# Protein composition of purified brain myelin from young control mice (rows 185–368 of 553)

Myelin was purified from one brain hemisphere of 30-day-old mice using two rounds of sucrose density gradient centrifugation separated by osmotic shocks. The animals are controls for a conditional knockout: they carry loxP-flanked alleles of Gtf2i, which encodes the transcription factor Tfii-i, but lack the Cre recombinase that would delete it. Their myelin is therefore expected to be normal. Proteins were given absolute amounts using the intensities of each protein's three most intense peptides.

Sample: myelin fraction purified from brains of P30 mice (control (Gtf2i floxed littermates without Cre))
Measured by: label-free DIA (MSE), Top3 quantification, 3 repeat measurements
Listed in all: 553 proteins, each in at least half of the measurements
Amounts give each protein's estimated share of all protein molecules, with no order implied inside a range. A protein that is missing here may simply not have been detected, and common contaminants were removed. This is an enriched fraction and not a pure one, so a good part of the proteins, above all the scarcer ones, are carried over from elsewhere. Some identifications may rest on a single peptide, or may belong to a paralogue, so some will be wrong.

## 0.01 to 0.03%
Acat1
Acot13
Adam22
Adam23
Aldh1a1
Aldh1b1
Anxa2
Anxa6
Ap2a1
Ap2b1
Arf1
Arf6
Atp2b1
Atp5me
Atp5mk
Atp6v1g2
Atp6v1h
Bin1
Cadm2
Cadm3
Camk2b
Clic4
Cnrip1
Cntnap1
Cpm
Csrp1
Dlat
Dld
Dlst
Dnajc5
Dpysl3
Dpysl4
Dync1h1
Ehd1
Ehd3
Endod1
Eno2
Enpp6
Epb41l2
Epb41l3
Ermn
Fam177a1
Fh
Gfap
Gjc3
Gna13
Gnaq
Gnas
Gnb3
Gng3
Gng7
Gsn
H2ac12
H2bc7
H4c1
Hagh
Hepacam
Hsp90ab1
Hspa12a
Hspd1
Idh3a
Idh3g
Immt
Kcna1
Kcna2
Kcnab2
Kras
Ldha
Lgi3
Lin7c
Lpar1
Lsamp
Map1a
Map1b
Map6
Mapt
Mdh1
Mgst3
Mpc2
Mtch2
Ncald
Ndufa10
Ndufa12
Ndufa13
Ndufa5
Ndufa6
Ndufa9
Ndufb10
Ndufb11
Ndufb4
Ndufb7
Ndufb8
Ndufs2
Ndufs3
Ndufs8
Ndufv1
Ndufv2
Nipsnap1
Ntm
Ogdh
Pacsin1
Padi2
Pafah1b1
Pfkm
Pgk1
Phb1
Phb2
Plcb1
Prdx3
Prkcg
Prnp
Qdpr
Rab1a
Rab2a
Rab43
Rab5c
Rab7a
Ran
Rap1b
Rap2a
Rdx
Reep5
Rras2
Rtn1
Scamp5
Sdha
Sdhb
Septin2
Septin4
Septin5
Sfxn3
Sirpa
Slc25a11
Slc3a2
Slc6a1
Stx1a
Syt1
Tubal3
Tubb6
Tufm
Uqcrb
Uqcrfs1
Uqcrq
Vamp3
Ywhae
Ywhaq

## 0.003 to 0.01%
Acot7
Actr1a
Aldh7a1
Aldoc
Ap2m1
Arf4
Atp2a2
Atp6v1d
Calr
Coro1c
Dusp15
Eno3
Fkbp1a
Fyn
Glud1
Gnai3
Gnb4
Golga7
Hpcal1
Hsp90aa1
Hspe1
Ldhb
Ly6h
mt-Nd3
Napb
Ndufa8
Ndufb9
Nme3
Pgam1
Prrt2
Rab5a
Sccpdh
Slc6a11
Suclg1
Tomm70
Tpi1
Ube2n
Ywhag